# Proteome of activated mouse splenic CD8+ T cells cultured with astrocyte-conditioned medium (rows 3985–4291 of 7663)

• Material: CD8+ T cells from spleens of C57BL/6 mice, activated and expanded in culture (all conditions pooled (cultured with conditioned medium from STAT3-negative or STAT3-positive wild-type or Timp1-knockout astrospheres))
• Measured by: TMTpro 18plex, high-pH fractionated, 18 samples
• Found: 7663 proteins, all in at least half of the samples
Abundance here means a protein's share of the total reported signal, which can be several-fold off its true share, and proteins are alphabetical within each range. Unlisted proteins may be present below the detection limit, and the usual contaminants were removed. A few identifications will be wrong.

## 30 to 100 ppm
Protein AAR2 homolog (Aar2); ATP-binding cassette sub-family D member 1 (Abcd1); Acyl-coenzyme A thioesterase 8 (Acot8); Actin-related protein 8 (Actr8); N(4)-(beta-N-acetylglucosaminyl)-L-asparaginase (Aga); A-kinase anchor protein 6 (Akap6); Alpha-ketoglutarate-dependent dioxygenase alkB homolog 3 (Alkbh3); E3 ubiquitin-protein ligase AMFR (Amfr); AMP deaminase 3 (Ampd3); Acidic leucine-rich nuclear phosphoprotein 32 family member E (Anp32e); Rho guanine nucleotide exchange factor 10-like protein (Arhgef10l); Rho guanine nucleotide exchange factor 11 (Arhgef11); ADP-ribosylation factor-like protein 6 (Arl6); Armadillo repeat-containing protein 10 (Armc10); Autophagy-related protein 16-1 (Atg16l1); Late secretory pathway protein AVL9 homolog (Avl9); BAR/IMD domain-containing adapter protein 2-like 1 (Baiap2l1); Branched-chain alpha-ketoacid dehydrogenase kinase (Bckdk); B-cell CLL/lymphoma 7 protein family member C (Bcl7c); BolA-like protein 1 (Bola1); Integrator complex assembly factor BRAT1 (Brat1); BUD13 homolog (Bud13); Phospholipid transfer protein C2CD2L (C2cd2l); Carbonic anhydrase 13 (Ca13); Carbonic anhydrase 2 (Ca2).
Calcineurin-binding protein cabin-1 (Cabin1); Calcium/calmodulin-dependent protein kinase type II subunit gamma (Camk2g); Soluble calcium-activated nucleotidase 1 (Cant1); CASP8-associated protein 2 (Casp8ap2); Carbonyl reductase [NADPH] 1 (Cbr1); 3-oxoacyl-[acyl-carrier-protein] reductase (Cbr4); Coiled-coil and C2 domain-containing protein 1A (Cc2d1a); Girdin (Ccdc88a); Coiled-coil domain-containing protein 91 (Ccdc91); T-complex protein 1 subunit zeta-2 (Cct6b); Leukocyte surface antigen CD47 (Cd47); CD63 antigen (Cd63); Ubiquitin-conjugating enzyme E2 R1 (Cdc34); Cell division control protein 45 homolog (Cdc45); Cyclin-dependent kinase 19 (Cdk19); Centrosomal protein of 135 kDa (Cep135); Centrosomal protein 192 (Cep192); Choline/ethanolaminephosphotransferase 1 (Cept1); MICOS complex subunit Mic25 (Chchd6); Choline/ethanolamine kinase (Chkb); Charged multivesicular body protein 1B2 (Chmp1b2); Charged multivesicular body protein 7 (Chmp7); Hexosyltransferase (Chpf2); H(+)/Cl(-) exchange transporter 3 (Clcn3); Polyribonucleotide 5'-hydroxyl-kinase Clp1 (Clp1).
CCR4-NOT transcription complex subunit 6-like (Cnot6l); 2-methoxy-6-polyprenyl-1,4-benzoquinol methylase, mitochondrial (Coq5); Ceruloplasmin (Cp); Cellular retinoic acid-binding protein 2 (Crabp2); Protein cereblon (Crbn); Dipeptidyl peptidase 1 (Ctsc); Procathepsin L (Ctsl); Uncharacterized protein C6orf47 homolog (D17h6s53e); Disabled homolog 2-interacting protein (Dab2ip); Putative hydrolase DDAH2 (Ddah2); DDRGK domain-containing protein 1 (Ddrgk1); DENN domain-containing protein 10 (Dennd10); DENN domain-containing protein 11 (Dennd11); Protein DENND6A (Dennd6a); Density-regulated protein (Denr); Probable ATP-dependent RNA helicase DHX34 (Dhx34); Putative ATP-dependent RNA helicase DHX57 (Dhx57); Diablo IAP-binding mitochondrial protein (Diablo); DnaJ homolog subfamily C member 15 (Dnajc15); Dynamin-1 (Dnm1); Diphthine--ammonia ligase (Dph6); Protein C-mannosyl-transferase DPY19L1 (Dpy19l1); Sister chromatid cohesion protein DCC1 (DSCC1); D-aminoacyl-tRNA deacylase 2 (Dtd2); Denticleless protein homolog (Dtl).
Segment polarity protein dishevelled homolog DVL-2 (Dvl2); Eukaryotic translation initiation factor 3 subunit K (Eif3k); ETS-related transcription factor Elf-2 (Elf2); ELMO domain-containing protein 2 (Elmod2); Elongator complex protein 6 (Elp6); BRCA2-interacting transcriptional repressor EMSY (Emsy); Endonuclease domain-containing 1 protein (Endod1); Ectonucleotide pyrophosphatase/phosphodiesterase family member 5 (Enpp5); N-acetyltransferase ESCO2 (Esco2); Protein C-ets-1 (Ets1); Exosome complex component RRP40 (Exosc3); FAST kinase domain-containing protein 5, mitochondrial (Fastkd5); F-box only protein 6 (Fbxo6); Acidic fibroblast growth factor intracellular-binding protein (Fibp); Filamin A-interacting protein 1-like (Filip1l); Folliculin (Flcn); Forkhead box protein O1 (Foxo1); Ferritin light chain 1 (Ftl1); Galactose mutarotase (Galm); Polypeptide N-acetylgalactosaminyltransferase 3 (Galnt3); Glutamyl-tRNA(Gln) amidotransferase subunit B, mitochondrial (Gatb); Glial fibrillary acidic protein (Gfap); Glutamine--fructose-6-phosphate aminotransferase [isomerizing] 2 (Gfpt2); ADP-ribosylation factor-binding protein GGA2 (Gga2); GTPase IMAP family member 1 (Gimap1).
DNA replication complex GINS protein PSF3 (Gins3); Alpha-galactosidase A (Gla); Transcriptional activator GLI3 (Gli3); Guanine nucleotide-binding protein subunit beta-4 (Gnb4); Glucosamine 6-phosphate N-acetyltransferase (Gnpnat1); Golgi membrane protein 1 (Golm1); G patch domain-containing protein 4 (Gpatch4); Glycerophosphocholine phosphodiesterase GPCPD1 (Gpcpd1); Probable glutathione peroxidase 8 (Gpx8); GRAM domain-containing protein 4 (Gramd4); Granzyme D (Gzmd); Granzyme K (Gzmk); HAUS augmin-like complex subunit 7 (Haus7); HAUS augmin-like complex subunit 8 (Haus8); Host cell factor 2 (Hcfc2); Hepatoma-derived growth factor-related protein 3 (Hdgfl3); Haloacid dehalogenase-like hydrolase domain-containing protein 2 (Hdhd2); HEAT repeat-containing protein 6 (Heatr6); Protein Hook homolog 1 (Hook1); (3R)-3-hydroxyacyl-CoA dehydrogenase (Hsd17b8); Inactive hydroxysteroid dehydrogenase-like protein 1 (Hsdl1); Immunoglobulin superfamily member 8 (Igsf8); Zinc finger protein Aiolos (Ikzf3); Interleukin-2 receptor subunit beta (Il2rb); Cytokine receptor common subunit gamma (Il2rg).
Integrator complex subunit 11 (Ints11); Interferon regulatory factor 2 (Irf2); Interferon regulatory factor 3 (Irf3); Inosine triphosphate pyrophosphatase (Itpa); Histone acetyltransferase KAT7 (Kat7); Uncharacterized protein KIAA2013 (Kiaa2013); Kelch-like protein 25 (Klhl25); Low-density lipoprotein receptor (Ldlr); LETM1 domain-containing protein 1 (Letmd1); Galectin-8 (Lgals8); LIM domain kinase 2 (Limk2); Lysosomal acid lipase/cholesteryl ester hydrolase (Lipa); Protein LLP homolog (Llph); Serine/threonine-protein kinase LMTK2 (Lmtk2); Lysophosphatidylcholine acyltransferase 1 (Lpcat1); Lysophosphatidylcholine acyltransferase 2 (Lpcat2); Volume-regulated anion channel subunit LRRC8A (Lrrc8a); Acyl-protein thioesterase 2 (Lypla2); Lysophospholipase-like protein 1 (Lyplal1); Leucine zipper transcription factor-like protein 1 (Lztfl1); Amine oxidase [flavin-containing] B (Maob); Mitogen-activated protein kinase kinase kinase kinase 2 (Map4k2); Target of rapamycin complex 2 subunit MAPKAP1 (Mapkap1); Methionine--tRNA ligase, mitochondrial (Mars2); Methyl-CpG-binding domain protein 1 (Mbd1).
Muscleblind-like protein 2 (Mbnl2); Microspherule protein 1 (Mcrs1); Mediator of RNA polymerase II transcription subunit 20 (Med20); Mediator of RNA polymerase II transcription subunit 4 (Med4); Calcium uptake protein 2, mitochondrial (Micu2); MIT domain-containing protein 1 (Mitd1); Protein MIX23 (Mix23); M-phase phosphoprotein 6 (Mphosph6); Large ribosomal subunit protein bL12m (Mrpl12); Large ribosomal subunit protein bL20m (Mrpl20); Large ribosomal subunit protein bL35m (Mrpl35); Small ribosomal subunit protein bS18m (Mrps18c); Small ribosomal subunit protein uS2m (Mrps2); NADH-ubiquinone oxidoreductase chain 2 (mt-Nd2); 5-formyltetrahydrofolate cyclo-ligase (Mthfs); Myotubularin-related protein 12 (Mtmr12); NADH-ubiquinone oxidoreductase chain 4 (Mtnd4); 5-taurinomethyluridine-[tRNA] synthase subunit MTO1, mitochondrial (Mto1); Myosin light chain kinase, smooth muscle (Mylk); NEDD4-binding protein 2-like 2 (N4bp2); N-alpha-acetyltransferase 11 (Naa11); Asparaginyl-tRNA synthetase (Nars2); Neurochondrin (Ncdn); NADH dehydrogenase [ubiquinone] 1 alpha subcomplex subunit 10, mitochondrial (Ndufa10); NADH dehydrogenase [ubiquinone] 1 alpha subcomplex assembly factor 4 (Ndufaf4).
NADH dehydrogenase [ubiquinone] 1 beta subcomplex subunit 11, mitochondrial (Ndufb11); NADH dehydrogenase [ubiquinone] 1 beta subcomplex subunit 8, mitochondrial (Ndufb8); Nuclear factor 1 C-type (Nfic); Nuclear factor interleukin-3-regulated protein (Nfil3); Nuclear transcription factor, X-box binding-like 1 (Nfxl1); Nuclear transcription factor Y subunit gamma (Nfyc); Nuclear receptor-binding protein (Nrbp1); Nuclear exosome regulator NRDE2 (Nrde2); NAD-capped RNA hydrolase NUDT12 (Nudt12); Acyl-coenzyme A diphosphatase NUDT19 (Nudt19); Bis(5'-nucleosyl)-tetraphosphatase [asymmetrical] (Nudt2); ADP-ribose glycohydrolase OARD1 (Oard1); Oxysterol-binding protein-related protein 5 (Osbpl5); OTU domain-containing protein 7B (Otud7b); Polyadenylate-binding protein (Pabpc6); Protein mono-ADP-ribosyltransferase PARP4 (Parp4); Alpha-parvin (Parva); Programmed cell death protein 2 (Pdcd2); Astrocytic phosphoprotein PEA-15 (Pea15); Polyhomeotic-like protein 2 (Phc2); Polyhomeotic-like protein 3 (Phc3); Phosphatidylinositol 4-kinase type 2-alpha (Pi4k2a); Phosphatidylinositol 4-kinase type 2-beta (Pi4k2b); PIH1 domain-containing protein 1 (Pih1d1); Phosphoinositide 3-kinase adapter protein 1 (Pik3ap1).
Phosphatidylinositol 4-phosphate 5-kinase type-1 alpha (Pip5k1a); Phosphatidylserine decarboxylase proenzyme, mitochondrial (Pisd); Cytoplasmic phosphatidylinositol transfer protein 1 (Pitpnc1); Inactive phospholipase C-like protein 2 (Plcl2); Mismatch repair endonuclease PMS2 (Pms2); DNA polymerase beta (Polb); DNA-directed RNA polymerases I, II, and III subunit RPABC3 (Polr2h); Ribonuclease P protein subunit p29 (Pop4); Peptidyl-prolyl cis-trans isomerase F, mitochondrial (Ppif); Protein phosphatase 1 regulatory subunit 12C (Ppp1r12c); Protein phosphatase inhibitor 2 (Ppp1r2); Prolyl endopeptidase-like (Prepl); Serine/threonine-protein kinase D2 (Prkd2); Serine/threonine-protein kinase D3 (Prkd3); Tyrosine-protein phosphatase non-receptor type 14 (Ptpn14); Tyrosine-protein phosphatase non-receptor type 7 (Ptpn7); PWWP domain-containing DNA repair factor 3A (Pwwp3a); Ras-related protein Rab-31 (Rab31); Ras-related protein Rab-33B (Rab33b); Ras-related protein Rab-38 (Rab38); Ras-related protein Rab-9A (Rab9a); Rab-like protein 6 (Rabl6); RAF proto-oncogene serine/threonine-protein kinase (Raf1); RNA-binding protein 42 (Rbm42); Rabenosyn-5 (Rbsn).
RCC1-like G exchanging factor-like protein (Rcc1l); Retinol dehydrogenase 14 (Rdh14); Receptor expression-enhancing protein 4 (Reep4); Regulator of G-protein signaling 19 (Rgs19); Rho-related GTP-binding protein RhoF (Rhof); 2-iminobutanoate/2-iminopropanoate deaminase (Rida); Ribonuclease H2 subunit A (Rnaseh2a); E3 ubiquitin-protein ligase RING2 (Rnf2); Replication protein A 14 kDa subunit (Rpa3); RNA polymerase II-associated protein 1 (Rpap1); Regulation of nuclear pre-mRNA domain-containing protein 1A (Rprd1a); RWD domain-containing protein 1 (Rwdd1); Stromal cell-derived factor 2 (Sdf2); Epimerase family protein SDR39U1 (Sdr39u1); Selenoprotein F (Selenof); Histone-lysine N-methyltransferase SETD7 (Setd7); SH3 domain-binding protein 2 (Sh3bp2); NAD-dependent protein deacetylase sirtuin-1 (Sirt1); NAD-dependent protein deacylase sirtuin-5, mitochondrial (Sirt5); Src kinase-associated phosphoprotein 1 (Skap1); Monocarboxylate transporter 1 (Slc16a1); Solute carrier family 2, facilitated glucose transporter member 3 (Slc2a3); Acetyl-coenzyme A transporter 1 (Slc33a1); Membrane-associated transporter protein (Slc45a2); Ribosome biogenesis protein SLX9 homolog (Slx9).
Small nuclear ribonucleoprotein G (Snrpg); Sorting nexin-18 (Snx18); Transcription factor SOX-10 (Sox10); Sperm-associated antigen 5 (Spag5); Cytospin-B (Specc1); Sepiapterin reductase (Spr); Steroid receptor RNA activator 1 (Sra1); CMP-N-acetylneuraminate-beta-galactosamide-alpha-2,3-sialyltransferase 4 (St3gal4); Signal-transducing adaptor protein 1 (Stap1); Metalloreductase STEAP3 (Steap3); Serine/threonine-protein kinase 17B (Stk17b); Sin3 histone deacetylase corepressor complex component SDS3 (Suds3); Formylglycine-generating enzyme (Sumf1); E3 ubiquitin-protein ligase synoviolin (Syvn1); Transcription initiation factor TFIID subunit 5 (Taf5); Transcription initiation factor TFIID subunit 9 (Taf9); G/T mismatch-specific thymine DNA glycosylase (Tdg); Tudor domain-containing protein 7 (Tdrd7); Dimethyladenosine transferase 1, mitochondrial (Tfb1m); L-threonine aldolase (Tha1); Transmembrane protein 106B (Tmem106b); Transmembrane protein 181A (Tmem181a); Protein O-mannosyl-transferase TMEM260 (Tmem260); Toll-interacting protein (Tollip); Target of Myb1 membrane trafficking protein (Tom1).
Torsin-1B (Tor1b); Torsin-3A (Tor3a); Protein-tyrosine sulfotransferase 1 (Tpst1); TraB domain-containing protein (Trabd); TNF receptor-associated factor 6 (Traf6); Trafficking protein particle complex subunit 1 (Trappc1); Trafficking protein particle complex subunit 10 (Trappc10); Trafficking protein particle complex subunit 5 (Trappc5); Trafficking protein particle complex subunit 6B (Trappc6b); Thyroid receptor-interacting protein 6 (Trip6); Hamartin (Tsc1); tRNA-splicing endonuclease subunit Sen2 (Tsen2); Transcription termination factor 1 (Ttf1); tRNA wybutosine-synthesizing protein 5 (Tyw5); Ubiquitin-like protein 7 (Ubl7); Ubinuclein-2 (Ubn2); E3 ubiquitin-protein ligase UBR3 (Ubr3); RING finger protein unkempt homolog (Unk); rRNA-processing protein UTP23 homolog (Utp23); Vacuolar ATPase assembly protein VMA12 (Vma12); Actin nucleation-promoting factor WASL (Wasl); WD repeat-containing protein 47 (Wdr47); WD repeat-containing protein 55 (Wdr55); WD repeat-containing protein 62 (Wdr62); Integrator complex assembly factor WDR73 (Wdr73).
WD repeat-containing protein 89 (Wdr89); Xyloside xylosyltransferase 1 (Xxylt1); Zinc finger protein 106 (Znf106); Zinc finger protein 330 (Znf330); Zinc finger protein 652 (Znf652); Zinc-regulated GTPase metalloprotein activator 1 (Zng1); Protein zyg-11 homolog B (Zyg11b).